**RAB6-interacting golgin (GORAB) in Sus scrofa**

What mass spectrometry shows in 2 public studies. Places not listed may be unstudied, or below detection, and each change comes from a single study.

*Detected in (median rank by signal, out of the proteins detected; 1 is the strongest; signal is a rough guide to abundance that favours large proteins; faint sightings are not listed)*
anterior pituitary cells | rank 4300 of 6400 (1 study)

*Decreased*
backfat of Ningxiang barrow pigs; 240 days vs 60 days of age: 1.6-fold (n=3)
backfat of Ningxiang barrow pigs; 360 days vs 60 days of age: 1.5-fold (n=3)